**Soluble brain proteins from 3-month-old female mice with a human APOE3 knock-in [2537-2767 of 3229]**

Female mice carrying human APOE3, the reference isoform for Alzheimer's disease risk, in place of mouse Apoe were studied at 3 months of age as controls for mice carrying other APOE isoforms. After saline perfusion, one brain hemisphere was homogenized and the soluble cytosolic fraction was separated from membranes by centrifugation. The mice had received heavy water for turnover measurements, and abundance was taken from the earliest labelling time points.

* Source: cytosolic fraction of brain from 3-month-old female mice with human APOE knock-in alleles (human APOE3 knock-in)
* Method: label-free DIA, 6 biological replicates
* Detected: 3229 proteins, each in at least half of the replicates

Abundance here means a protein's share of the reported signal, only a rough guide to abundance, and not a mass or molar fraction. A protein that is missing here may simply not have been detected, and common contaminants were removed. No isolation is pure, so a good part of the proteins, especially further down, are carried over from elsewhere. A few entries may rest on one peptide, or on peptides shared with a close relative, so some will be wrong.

| gene | accession | protein | amount (ppm) | usual location |
| --- | --- | --- | --- | --- |
| Chn1 | Q91V57 | N-chimaerin | 16 |  |
| Ergic1 | Q9DC16 | Endoplasmic reticulum-Golgi intermediate compartment protein 1 | 16 | endoplasmic reticulum and Golgi |
| Ddost | O54734 | Dolichyl-diphosphooligosaccharide--protein glycosyltransferase 48 kDa subunit | 16 | endoplasmic reticulum |
| Rbfox1 | Q9JJ43 | RNA binding protein fox-1 homolog 1 | 16 | nucleus and cytoplasm |
| Mindy1 | Q76LS9 | Ubiquitin carboxyl-terminal hydrolase MINDY-1 | 16 |  |
| Gnai3 | Q9DC51 | Guanine nucleotide-binding protein G(i) subunit alpha-3 | 16 | cytoplasm and cell membrane |
| Ogfod1 | Q3U0K8 | Prolyl 3-hydroxylase OGFOD1 | 16 | cytoplasm and nucleus |
| Suox | Q8R086 | Sulfite oxidase, mitochondrial | 16 | mitochondrion |
| Rab3ip | Q68EF0 | Rab-3A-interacting protein | 16 | cytoplasm and nucleus |
| Uqcrb | Q9D855 | Cytochrome b-c1 complex subunit 7 | 16 | mitochondrion |
| Cavin1 | O54724 | Caveolae-associated protein 1 | 16 | membrane and caveola |
| Gk | Q64516 | Glycerol kinase | 16 | mitochondrion and nucleus |
| Gabra1 | P62812 | Gamma-aminobutyric acid receptor subunit alpha-1 | 16 | postsynaptic cell membrane and cell membrane |
| Snf8 | Q9CZ28 | Vacuolar-sorting protein SNF8 | 16 | cytoplasm and endosome membrane |
| Gtf3c4 | Q8BMQ2 | General transcription factor 3C polypeptide 4 | 16 | nucleus |
| Scrn2 | Q8VCA8 | Secernin-2 | 16 |  |
| Plch2 | A2AP18 | 1-phosphatidylinositol 4,5-bisphosphate phosphodiesterase eta-2 | 16 | cytoplasm and cell membrane |
| Prpf8 | Q99PV0 | Pre-mRNA-processing-splicing factor 8 | 16 | nucleus |
| Pitpnm3 | Q3UHE1 | Membrane-associated phosphatidylinositol transfer protein 3 | 16 | endomembrane system |
| Hbb-y | P02104 | Hemoglobin subunit epsilon-Y2 | 16 |  |
| Trappc5 | Q9CQA1 | Trafficking protein particle complex subunit 5 | 15 | Golgi and endoplasmic reticulum |
| Ttc38 | A3KMP2 | Tetratricopeptide repeat protein 38 | 15 |  |
| Vps33b | P59016 | Vacuolar protein sorting-associated protein 33B | 15 | late endosome membrane and lysosome |
| Gale | Q8R059 | UDP-glucose 4-epimerase | 15 |  |
| Ago2 | Q8CJG0 | Protein argonaute-2 | 15 | cytoplasm and p-body |
| Ift22 | Q9DAI2 | Intraflagellar transport protein 22 homolog | 15 | cell projection and cilium |
| Gabrb3 | P63080 | Gamma-aminobutyric acid receptor subunit beta-3 | 15 | postsynaptic cell membrane and cell membrane |
| Bckdha | P50136 | 2-oxoisovalerate dehydrogenase subunit alpha, mitochondrial | 15 | mitochondrion |
| Kcnab1 | P63143 | Voltage-gated potassium channel subunit beta-1 | 15 | cytoplasm and membrane |
| Uck1 | P52623 | Uridine-cytidine kinase 1 | 15 |  |
| Iqsec1 | Q8R0S2 | IQ motif and SEC7 domain-containing protein 1 | 15 | cytoplasm and nucleus |
| Svop | Q8BFT9 | Synaptic vesicle 2-related protein | 15 | cytoplasmic vesicle and secretory vesicle |
| Ap3b1 | Q9Z1T1 | AP-3 complex subunit beta-1 | 15 | cytoplasmic vesicle and clathrin-coated vesicle membrane |
| Hspbp1 | Q99P31 | Hsp70-binding protein 1 | 15 |  |
| Ankrd13d | Q6PD24 | Ankyrin repeat domain-containing protein 13D | 15 | cell membrane and late endosome |
| Lrrc57 | Q9D1G5 | Leucine-rich repeat-containing protein 57 | 15 | membrane |
| Ston2 | Q8BZ60 | Stonin-2 | 15 | cytoplasm and membrane |
| Htatsf1 | Q8BGC0 | 17S U2 SnRNP complex component HTATSF1 | 15 | nucleus and chromosome |
| Fkbp15 | Q6P9Q6 | FK506-binding protein 15 | 15 | cytoplasm and cell projection |
| Vwa8 | Q8CC88 | von Willebrand factor A domain-containing protein 8 | 15 | mitochondrion |
| Rnf40 | Q3U319 | E3 ubiquitin-protein ligase BRE1B | 15 | nucleus |
| Tmx3 | Q8BXZ1 | Protein disulfide-isomerase TMX3 | 15 | endoplasmic reticulum |
| Eif1ax | Q8BMJ3 | Eukaryotic translation initiation factor 1A, X-chromosomal | 15 | cytoplasm |
| Bsdc1 | Q80Y55 | BSD domain-containing protein 1 | 15 |  |
| Cutc | Q9D8X1 | Copper homeostasis protein cutC homolog | 15 | cytoplasm and nucleus |
| Stx6 | Q9JKK1 | Syntaxin-6 | 15 | Golgi and recycling endosome membrane |
| Snap29 | Q9ERB0 | Synaptosomal-associated protein 29 | 15 | cytoplasm and Golgi |
| Hycc2 | Q8C729 | Hyccin 2 | 15 | cytoplasm and cytosol |
| S100a13 | P97352 | Protein S100-A13 | 15 | cytoplasm and secreted |
| Cnot1 | Q6ZQ08 | CCR4-NOT transcription complex subunit 1 | 15 | cytoplasm and p-body |
| Cntnap1 | O54991 | Contactin-associated protein 1 | 15 | membrane and cell junction |
| Ccdc9 | Q8VC31 | Coiled-coil domain-containing protein 9 | 15 |  |
| Apba1 | B2RUJ5 | Amyloid-beta A4 precursor protein-binding family A member 1 | 15 | cytoplasm and perinuclear region |
| Uqcrq | Q9CQ69 | Cytochrome b-c1 complex subunit 8 | 15 | mitochondrion |
| Cspg5 | Q71M36 | Chondroitin sulfate proteoglycan 5 | 15 | cell membrane and synaptic cell membrane |
| Ankrd17 | Q99NH0 | Ankyrin repeat domain-containing protein 17 | 14 | cytoplasm and nucleus |
| Atg16l1 | Q8C0J2 | Autophagy-related protein 16-1 | 14 | cytoplasm and preautophagosomal structure membrane |
| Aktip | Q64362 | AKT-interacting protein | 14 | cytoplasm and cell membrane |
| Capn1 | O35350 | Calpain-1 catalytic subunit | 14 | cytoplasm and cell membrane |
| Dlgap4 | B1AZP2 | Disks large-associated protein 4 | 14 | membrane |
| Pik3c3 | Q6PF93 | Phosphatidylinositol 3-kinase catalytic subunit type 3 | 14 | midbody and late endosome |
| Wdr45 | Q91VM3 | WD repeat domain phosphoinositide-interacting protein 4 | 14 | preautophagosomal structure and cytoplasm |
| Prrt3 | Q6PE13 | Proline-rich transmembrane protein 3 | 14 | membrane |
| Sh2b1 | Q91ZM2 | SH2B adapter protein 1 | 14 | cytoplasm and membrane |
| Chmp6 | P0C0A3 | Charged multivesicular body protein 6 | 14 | endomembrane system and endosome membrane |
| Plxnb2 | B2RXS4 | Plexin-B2 | 14 | cell membrane |
| Pdp1 | Q3UV70 | [Pyruvate dehydrogenase [acetyl-transferring]]-phosphatase 1, mitochondrial | 14 | mitochondrion |
| Ca1 | P13634 | Carbonic anhydrase 1 | 14 | cytoplasm |
| Ric8a | Q3TIR3 | Chaperone Ric-8A | 14 | cytoplasm and cell cortex |
| Snx30 | Q8CE50 | Sorting nexin-30 | 14 | early endosome membrane |
| Sarm1 | Q6PDS3 | NAD(+) hydrolase SARM1 | 14 | cytoplasm and cell projection |
| Clasp1 | Q80TV8 | CLIP-associating protein 1 | 14 | cytoplasm and cytoskeleton |
| L2hgdh | Q91YP0 | L-2-hydroxyglutarate dehydrogenase, mitochondrial | 14 | mitochondrion |
| Metap1 | Q8BP48 | Methionine aminopeptidase 1 | 14 | cytoplasm |
| Gstt3 | Q99L20 | Glutathione S-transferase theta-3 | 14 | cytoplasm |
| Ocrl | Q6NVF0 | Inositol polyphosphate 5-phosphatase OCRL | 14 | cytoplasmic vesicle and phagosome membrane |
| Cdc37l1 | Q9CZP7 | Hsp90 co-chaperone Cdc37-like 1 | 14 | cytoplasm |
| Abracl | Q4KML4 | Costars family protein ABRACL | 14 |  |
| Ccdc43 | Q9CR29 | Coiled-coil domain-containing protein 43 | 14 |  |
| Qtrt1 | Q9JMA2 | Queuine tRNA-ribosyltransferase catalytic subunit 1 | 14 | cytoplasm and mitochondrion |
| Gria2 | P23819 | Glutamate receptor 2 | 14 | cell membrane and postsynaptic cell membrane |
| Agap1 | Q8BXK8 | Arf-GAP with GTPase, ANK repeat and PH domain-containing protein 1 | 14 | cytoplasm |
| Sez6l | Q6P1D5 | Seizure 6-like protein | 14 | cell membrane and endoplasmic reticulum |
| Dlgap2 | Q8BJ42 | Disks large-associated protein 2 | 14 | cell membrane and postsynaptic density |
| Gfer | P56213 | FAD-linked sulfhydryl oxidase ALR | 14 | mitochondrion |
| Dnajc8 | Q6NZB0 | DnaJ homolog subfamily C member 8 | 14 | nucleus |
| Bcr | Q6PAJ1 | Breakpoint cluster region protein | 14 | postsynaptic density and cell projection |
| Lmcd1 | Q8VEE1 | LIM and cysteine-rich domains protein 1 | 14 | cytoplasm and nucleus |
| Naa25 | Q8BWZ3 | N-alpha-acetyltransferase 25, NatB auxiliary subunit | 14 | cytoplasm |
| Dpp9 | Q8BVG4 | Dipeptidyl peptidase 9 | 14 | cytoplasm and cytosol |
| Gucy1a1 | Q9ERL9 | Guanylate cyclase soluble subunit alpha-1 | 13 | cytoplasm |
| Tdrp | Q8C5P7 | Testis development-related protein | 13 | nucleus and cytoplasm |
| Ppp4r2 | Q0VGB7 | Serine/threonine-protein phosphatase 4 regulatory subunit 2 | 13 | cytoplasm and cytoskeleton |
| Trp53i11 | Q4QQM4 | Tumor protein p53-inducible protein 11 | 13 | membrane |
| Xrn2 | Q9DBR1 | 5'-3' exoribonuclease 2 | 13 | nucleus and nucleolus |
| S100a16 | Q9D708 | Protein S100-A16 | 13 | nucleus and nucleolus |
| Gldc | Q91W43 | Glycine dehydrogenase (decarboxylating), mitochondrial | 13 | mitochondrion |
| Lamtor1 | Q9CQ22 | Ragulator complex protein LAMTOR1 | 13 | lysosome and late endosome membrane |
| Pxn | Q8VI36 | Paxillin | 13 | cytoplasm and cytoskeleton |
| Tnik | P83510 | Traf2 and NCK-interacting protein kinase | 13 | nucleus and cytoplasm |
| Rnaseh2a | Q9CWY8 | Ribonuclease H2 subunit A | 13 | nucleus |
| Uap1 | Q91YN5 | UDP-N-acetylhexosamine pyrophosphorylase | 13 | cytoplasm and cytosol |
| Cmtm5 | Q9D6G9 | CKLF-like MARVEL transmembrane domain-containing protein 5 | 13 | membrane |
| Lrba | Q9ESE1 | Lipopolysaccharide-responsive and beige-like anchor protein | 13 | cell membrane and endoplasmic reticulum |
| Selenom | Q8VHC3 | Selenoprotein M | 13 | cytoplasm and perinuclear region |
| Cth | Q8VCN5 | Cystathionine gamma-lyase | 13 | cytoplasm |
| Snrk | Q8VDU5 | SNF-related serine/threonine-protein kinase | 13 | nucleus |
| Arl6 | O88848 | ADP-ribosylation factor-like protein 6 | 13 | cell projection and cilium membrane |
| Tstd3 | Q9D0B5 | Thiosulfate sulfurtransferase/rhodanese-like domain-containing protein 3 | 13 |  |
| Glmn | Q8BZM1 | Glomulin | 13 |  |
| Srsf10 | Q9R0U0 | Serine/arginine-rich splicing factor 10 | 13 | nucleus |
| Tmco1 | Q921L3 | Calcium load-activated calcium channel | 13 | endoplasmic reticulum and Golgi |
| Custos | Q3UY34 | Protein CUSTOS | 13 | nucleus |
| Ndufa12 | Q7TMF3 | NADH dehydrogenase [ubiquinone] 1 alpha subcomplex subunit 12 | 13 | mitochondrion |
| Kcna1 | P16388 | Potassium voltage-gated channel subfamily A member 1 | 13 | cell membrane and cell projection |
| Ccdc93 | Q7TQK5 | Coiled-coil domain-containing protein 93 | 13 | early endosome |
| Ksr1 | Q61097 | Kinase suppressor of Ras 1 | 13 | cytoplasm and membrane |
| Dgkg | Q91WG7 | Diacylglycerol kinase gamma | 13 | membrane and cytoplasm |
| Akt1s1 | Q9D1F4 | Proline-rich AKT1 substrate 1 | 13 | cytoplasm and cytosol |
| Fam151b | D3YUE4 | Protein FAM151B | 13 |  |
| Sos1 | Q62245 | Son of sevenless homolog 1 | 13 |  |
| Synpo | Q8CC35 | Synaptopodin | 13 | cytoplasm and cytoskeleton |
| C2cd4c | Q5HZI2 | C2 calcium-dependent domain-containing protein 4C | 13 |  |
| Pter | Q60866 | N-acetyltaurine hydrolase | 13 | cytoplasm and cytosol |
| Ccny | Q8BGU5 | Cyclin-Y | 13 | cell membrane |
| Scfd1 | Q8BRF7 | Sec1 family domain-containing protein 1 | 13 | cytoplasm and endoplasmic reticulum |
| Sf3a1 | Q8K4Z5 | Splicing factor 3A subunit 1 | 13 | nucleus |
| Sf3b2 | Q3UJB0 | Splicing factor 3B subunit 2 | 13 | nucleus |
| Lactb2 | Q99KR3 | Endoribonuclease LACTB2 | 13 | mitochondrion |
| Ccdc25 | Q78PG9 | Coiled-coil domain-containing protein 25 | 13 | cell membrane and endomembrane system |
| Dpy30 | Q99LT0 | Protein dpy-30 homolog | 13 | nucleus and Golgi |
| Rims1 | Q99NE5 | Regulating synaptic membrane exocytosis protein 1 | 13 | cell membrane and synapse |
| Pgm2 | Q7TSV4 | Phosphopentomutase | 12 | cytoplasm and cytosol |
| Cadm1 | Q8R5M8 | Cell adhesion molecule 1 | 12 | cell membrane and synaptic cell membrane |
| Armh3 | Q6PD19 | Armadillo-like helical domain-containing protein 3 | 12 | Golgi and cytoplasm |
| Mocs3 | A2BDX3 | Adenylyltransferase and sulfurtransferase MOCS3 | 12 | cytoplasm and cytosol |
| Arfgap2 | Q99K28 | ADP-ribosylation factor GTPase-activating protein 2 | 12 | cytoplasm and Golgi |
| Srpra | Q9DBG7 | Signal recognition particle receptor subunit alpha | 12 | endoplasmic reticulum |
| Dctn6 | Q9WUB4 | Dynactin subunit 6 | 12 | cytoplasm and cytoskeleton |
| Commd3 | Q63829 | COMM domain-containing protein 3 | 12 | cytoplasm and nucleus |
| Ube2b | P63147 | Ubiquitin-conjugating enzyme E2 B | 12 | cell membrane and nucleus |
| Araf | P04627 | Serine/threonine-protein kinase A-Raf | 12 |  |
| Psap | Q61207 | Prosaposin | 12 | secreted and lysosome |
| Nrxn2 | E9Q7X7 | Neurexin-2 | 12 | presynaptic cell membrane |
| Rdh11 | Q9QYF1 | Retinol dehydrogenase 11 | 12 | endoplasmic reticulum |
| Strip1 | Q8C079 | Striatin-interacting protein 1 | 12 | cytoplasm |
| Abhd16a | Q9Z1Q2 | Phosphatidylserine lipase ABHD16A | 12 | membrane |
| Kctd8 | Q50H33 | BTB/POZ domain-containing protein KCTD8 | 12 | presynaptic cell membrane and postsynaptic cell membrane |
| Phb2 | O35129 | Prohibitin-2 | 12 | mitochondrion and cytoplasm |
| Hip1 | Q8VD75 | Huntingtin-interacting protein 1 | 12 | cytoplasm and nucleus |
| Tpd52l1 | O54818 | Tumor protein D53 | 12 |  |
| Celf4 | Q7TSY6 | CUGBP Elav-like family member 4 | 12 | nucleus and cytoplasm |
| Tns3 | Q5SSZ5 | Tensin-3 | 12 | cell junction and focal adhesion |
| Rtn4ip1 | Q924D0 | NAD(P)H oxidoreductase RTN4IP1, mitochondrial | 12 | mitochondrion |
| Rbbp4 | Q60972 | Histone-binding protein RBBP4 | 12 | nucleus and chromosome |
| Qrsl1 | Q9CZN8 | Glutamyl-tRNA(Gln) amidotransferase subunit A, mitochondrial | 12 | mitochondrion |
| Cryzl2 | Q3UNZ8 | Quinone oxidoreductase-like protein 2 | 12 |  |
| Plxna4 | Q80UG2 | Plexin-A4 | 12 | cell membrane |
| S1pr1 | O08530 | Sphingosine 1-phosphate receptor 1 | 12 | cell membrane and endosome |
| Pde4d | Q01063 | 3',5'-cyclic-AMP phosphodiesterase 4D | 12 | cytoplasm and membrane |
| Cntnap2 | Q9CPW0 | Contactin-associated protein-like 2 | 12 | membrane and cell projection |
| Safb2 | Q80YR5 | Scaffold attachment factor B2 | 12 | cytoplasm and nucleus |
| Ppp1r13b | Q62415 | Apoptosis-stimulating of p53 protein 1 | 12 | cytoplasm and nucleus |
| Arhgap5 | P97393 | Rho GTPase-activating protein 5 | 12 | cytoplasm and cell membrane |
| Tbl1xr1 | Q8BHJ5 | F-box-like/WD repeat-containing protein TBL1XR1 | 12 | nucleus |
| Naga | Q9QWR8 | Alpha-N-acetylgalactosaminidase | 12 | lysosome |
| Arfgap3 | Q9D8S3 | ADP-ribosylation factor GTPase-activating protein 3 | 12 | cytoplasm and Golgi |
| Gria3 | Q9Z2W9 | Glutamate receptor 3 | 12 | cell membrane and postsynaptic cell membrane |
| Dag1 | Q62165 | Dystroglycan 1 | 12 | secreted and extracellular space |
| Elmo2 | Q8BHL5 | Engulfment and cell motility protein 2 | 12 | cytoplasm and cytosol |
| Numb | Q9QZS3 | Protein numb homolog | 12 | cell membrane and endosome membrane |
| Dnajb14 | Q149L6 | DnaJ homolog subfamily B member 14 | 12 | endoplasmic reticulum and nucleus |
| Armc9 | Q9D2I5 | LisH domain-containing protein ARMC9 | 12 | cytoplasm and cytoskeleton |
| Nudt14 | Q9D142 | Uridine diphosphate glucose pyrophosphatase NUDT14 | 12 | cytoplasm |
| Tbce | Q8CIV8 | Tubulin-specific chaperone E | 12 | cytoplasm and cytoskeleton |
| Aplp1 | Q03157 | Amyloid beta precursor like protein 1 | 12 | cell membrane and cytoplasm |
| Gpr158 | Q8C419 | Metabotropic glycine receptor | 12 | cell membrane and postsynaptic cell membrane |
| Aplp2 | Q06335 | Amyloid beta precursor like protein 2 | 12 | cell membrane and nucleus |
| Rap1a | P62835 | Ras-related protein Rap-1A | 11 | cell membrane and cell junction |
| Asah1 | Q9WV54 | Acid ceramidase | 11 | lysosome and secreted |
| Mtnd4 | P03911 | NADH-ubiquinone oxidoreductase chain 4 | 11 | mitochondrion |
| Tmcc2 | Q80W04 | Transmembrane and coiled-coil domains protein 2 | 11 | endoplasmic reticulum |
| Map3k7 | Q62073 | Mitogen-activated protein kinase kinase kinase 7 | 11 | cytoplasm and cell membrane |
| Rprd1b | Q9CSU0 | Regulation of nuclear pre-mRNA domain-containing protein 1B | 11 | nucleus |
| Rpl3l | E9PWZ3 | Large ribosomal subunit protein uL3-like | 11 |  |
| Hebp2 | Q9WU63 | Heme-binding protein 2 | 11 | cytoplasm and mitochondrion |
| Eftud2 | O08810 | 116 kDa U5 small nuclear ribonucleoprotein component | 11 | nucleus |
| Mybbp1a | Q7TPV4 | Myb-binding protein 1A | 11 | nucleus and nucleolus |
| Bcl2l13 | P59017 | Bcl-2-like protein 13 | 11 | mitochondrion |
| Shc1 | P98083 | SHC-transforming protein 1 | 11 | cytoplasm and cell junction |
| Ttc9 | Q3V038 | Tetratricopeptide repeat protein 9A | 11 |  |
| Dop1a | Q8BL99 | Protein DOP1A | 11 | Golgi |
| Myh11 | O08638 | Myosin-11 | 11 | melanosome and cytoplasm |
| Ank3 | G5E8K5 | Ankyrin-3 | 11 | cytoplasm and cytoskeleton |
| Ltn1 | Q6A009 | E3 ubiquitin-protein ligase listerin | 11 | cytoplasm and cytosol |
| Mrps23 | Q8VE22 | Small ribosomal subunit protein mS23 | 11 | mitochondrion |
| Wfs1 | P56695 | Wolframin | 11 | endoplasmic reticulum and cytoplasmic vesicle |
| Lysmd2 | Q9D7V2 | LysM and putative peptidoglycan-binding domain-containing protein 2 | 11 |  |
| Nenf | Q9CQ45 | Neudesin | 11 | secreted and extracellular space |
| Irf2bp2 | E9Q1P8 | Interferon regulatory factor 2-binding protein 2 | 11 | cytoplasm and nucleus |
| Ccdc124 | Q9D8X2 | Coiled-coil domain-containing protein 124 | 11 | cytoplasm and cytoskeleton |
| Stk11 | Q9WTK7 | Serine/threonine-protein kinase STK11 | 11 | nucleus and cytoplasm |
| Tph2 | Q8CGV2 | Tryptophan 5-hydroxylase 2 | 11 |  |
| Sf3a3 | Q9D554 | Splicing factor 3A subunit 3 | 11 | nucleus |
| Nxn | P97346 | Nucleoredoxin | 11 | cytoplasm and cytosol |
| Stau2 | Q8CJ67 | Double-stranded RNA-binding protein Staufen homolog 2 | 11 | cytoplasm and nucleus |
| Erap1 | Q9EQH2 | Endoplasmic reticulum aminopeptidase 1 | 11 | endoplasmic reticulum |
| Appl2 | Q8K3G9 | DCC-interacting protein 13-beta | 11 | early endosome membrane and nucleus |
| Mtmr9 | Q9Z2D0 | Myotubularin-related protein 9 | 11 | cytoplasm and cell projection |
| Pycr2 | Q922Q4 | Pyrroline-5-carboxylate reductase 2 | 11 | cytoplasm and mitochondrion |
| Arhgef9 | Q3UTH8 | Rho guanine nucleotide exchange factor 9 | 11 | cytoplasm and postsynaptic density |
| Glg1 | Q61543 | Golgi apparatus protein 1 | 11 | cell membrane and Golgi |
| Trim46 | Q7TNM2 | Tripartite motif-containing protein 46 | 11 | cell projection and axon |
| Gpc1 | Q9QZF2 | Glypican-1 | 11 | cell membrane and endosome |
| Aldh16a1 | Q571I9 | Aldehyde dehydrogenase family 16 member A1 | 11 |  |
| Sv2c | Q69ZS6 | Synaptic vesicle glycoprotein 2C | 11 | cytoplasmic vesicle and secretory vesicle |
| Ankmy2 | Q3TPE9 | Ankyrin repeat and MYND domain-containing protein 2 | 11 | cell projection and cilium |
| Dennd10 | Q9D8N2 | DENN domain-containing protein 10 | 11 | late endosome |
| Dek | Q7TNV0 | Protein DEK | 11 | nucleus |
| Stxbp3 | Q60770 | Syntaxin-binding protein 3 | 11 | cytoplasm and cytosol |
| Arhgef12 | Q8R4H2 | Rho guanine nucleotide exchange factor 12 | 11 | cytoplasm and membrane |
| Crat | P47934 | Carnitine O-acetyltransferase | 10 | endoplasmic reticulum and peroxisome |
| Rbm8a | Q9CWZ3 | RNA-binding protein 8A | 10 | nucleus and cytoplasm |
| Dhps | Q3TXU5 | Deoxyhypusine synthase | 10 |  |
| Hmgb2 | P30681 | High mobility group protein B2 | 10 | nucleus and chromosome |
| Cbl | P22682 | E3 ubiquitin-protein ligase CBL | 10 | cytoplasm and cell membrane |
| Mark3 | Q03141 | MAP/microtubule affinity-regulating kinase 3 | 10 | cell membrane and cell projection |
| Egln1 | Q91YE3 | Egl nine homolog 1 | 10 | cytoplasm and nucleus |
| Hscb | Q8K3A0 | Iron-sulfur cluster co-chaperone protein HscB | 10 | cytoplasm and mitochondrion |
| Anln | Q8K298 | Anillin | 10 | nucleus and cytoplasm |
| Dglucy | Q8BH86 | D-glutamate cyclase, mitochondrial | 10 | mitochondrion |